Mus musculus Smr3a – Submaxillary gland androgen-regulated protein 3A

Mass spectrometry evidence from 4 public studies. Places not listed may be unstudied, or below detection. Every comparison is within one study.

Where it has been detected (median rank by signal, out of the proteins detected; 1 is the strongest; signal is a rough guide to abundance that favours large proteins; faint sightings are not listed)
• oral lavage [rank 24 of 200 (1 study)]
• intestinal juice [rank 50 of 360 (1 study)]
• stomach [rank 4700 of 7100 (1 study)]

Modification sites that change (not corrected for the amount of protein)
• T112 O-GalNAc glycosylation (Q61900): Galnt3 knockout vs wild type, in submandibular gland of six-month-old female mice: 3.1× higher (n=2)
• T112 O-GalNAc glycosylation (Q61900): Galnt3 knockout vs wild type, in submandibular gland of six-month-old male mice: 2× higher (n=2)